== Aedes aegypti N-terminal amino-acid N(alpha)-acetyltransferase NatA (5568308) ==

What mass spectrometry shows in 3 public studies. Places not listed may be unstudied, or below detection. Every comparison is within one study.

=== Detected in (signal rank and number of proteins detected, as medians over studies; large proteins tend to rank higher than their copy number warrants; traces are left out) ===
Aag-2 cells  no. 500 of 1400 (1 study)
Aag-2 cells (Aedes aegypti with Chikungunya virus)  no. 710 of 1300 (1 study)
midgut  no. 1900 of 2900 (1 study)

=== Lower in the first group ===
10 mM hemin for 24 h vs untreated [whole fourth-instar larvae of Aedes aegypti Rockefeller strain]: quantified only in Larvae control (n=3)